## Rattus norvegicus Syngr1 (Synaptogyrin-1) [Q62876]

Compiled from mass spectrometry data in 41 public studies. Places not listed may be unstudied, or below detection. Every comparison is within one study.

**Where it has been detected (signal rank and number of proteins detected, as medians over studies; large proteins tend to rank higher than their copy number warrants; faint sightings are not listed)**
- cerebellum molecular layer; #120 of 5100 (1 study)
- cerebral cortex; #130 of 3900 (1 study)
- cerebellar white matter; #260 of 4900 (1 study)
- medial amygdala; #380 of 4500 (1 study)
- frontal cortex; #400 of 4800 (1 study)
- spinal cord; #500 of 5500 (4 studies, 250 to 1300)
- brain; #410 of 3000 (8 studies, middle half 290 to 480)
- neocortex; #480 of 3300 (1 study)
- hippocampus; #760 of 4400 (9 studies, middle half 620 to 1400)
- retina; #360 of 690 (1 study)
- spinal dorsal horn; #600 of 1700 (1 study)
- nucleus accumbens; #1200 of 5900 (2 studies, 340 to 2000)
- kidney tubules; #1300 of 5900 (1 study)
- trigeminal ganglion; #1600 of 4800 (1 study)
- glomerulus; #2000 of 6200 (1 study)
- NR8383 cells; #2100 of 6000 (1 study)
- liver; #2100 of 5000 (2 studies, 1800 to 2500)
- kidney; #2800 of 7600 (2 studies, 1900 to 3800)
- heart; #2200 of 4400 (3 studies, 1600 to 2300)
- cultured neuronal cells; #2800 of 6300 (1 study)
- INS-1E cells; #4100 of 10000 (1 study)
- lateral septum; #2600 of 3800 (1 study)
- medial prefrontal cortex; #3000 of 4500 (1 study)

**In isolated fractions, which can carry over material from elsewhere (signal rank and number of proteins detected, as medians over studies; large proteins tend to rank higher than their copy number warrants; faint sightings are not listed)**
- brain, synaptic vesicles; #10 of 2300 (2 studies, 5 to 15)
- striatum, membranes; #590 of 2400 (1 study)
- liver, microsomes; #1600 of 5400 (1 study)
- INS-1E cells, membranes; #2200 of 9300 (1 study)

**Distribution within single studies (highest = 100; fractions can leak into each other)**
- brain 100, testis 1
- fractions of INS-1E cells: membranes 100, whole 49, nucleus 40, cytoplasm 35

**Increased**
- spinal cord of adult Sprague-Dawley rats | cryoapplication spinal cord injury site vs intact (15 h) | 1.6-fold (n=2)

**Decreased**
- T10 spinal cord tissue of adult female rats | spinal cord injury vs sham-operated control | 7.9-fold (n=3)

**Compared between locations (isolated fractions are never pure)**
- Rattus norvegicus brain | synaptic vesicle fraction vs synaptosome fraction | 15-fold higher (n=3)
- Rattus norvegicus | brain vs liver | quantified only in brain (n=3)
- Rattus norvegicus INS-1E cells | cytoplasm vs total lysate | 1.9-fold lower (n=3)
- Rattus norvegicus INS-1E cells | membrane fraction vs total lysate | 1.7-fold higher (n=3)
- Rattus norvegicus | tubules vs glomeruli, after ex vivo perifusion | 2.3-fold higher (n=3)
- Rattus norvegicus | liver vs brain | quantified only in brain (n=8, technical repeats)